Arabidopsis thaliana CHR24 Protein CHROMATIN REMODELING 24

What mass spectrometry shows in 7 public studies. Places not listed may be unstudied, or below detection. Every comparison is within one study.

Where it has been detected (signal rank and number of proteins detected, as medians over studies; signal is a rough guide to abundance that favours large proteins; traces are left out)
- root — no. 4000 of 7300 (2 studies, 2600 to 5400)
- seedling — no. 4000 of 5800 (1 study)
- whole plant — no. 6200 of 10000 (1 study)

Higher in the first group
- 150 mM NaCl for 2 days vs untreated, in Col-0 [seedlings of Arabidopsis thaliana Col-0]: quantified only in Col-0 salt (n=3)

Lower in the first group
- nitrogen starvation vs control with nitrogen, in atg5 knockout [Arabidopsis thaliana plants]: 3.7× (n=4)
- nitrogen starvation vs control with nitrogen, in atg7 knockout [Arabidopsis thaliana plants]: 2.7× (n=4)

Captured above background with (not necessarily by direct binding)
- MTF BirA mitochondrial pull-down vs wild-type control pull-down [streptavidin pull-downs of mitochondria from Arabidopsis thaliana root cell cultures]: 2.6× (n=3)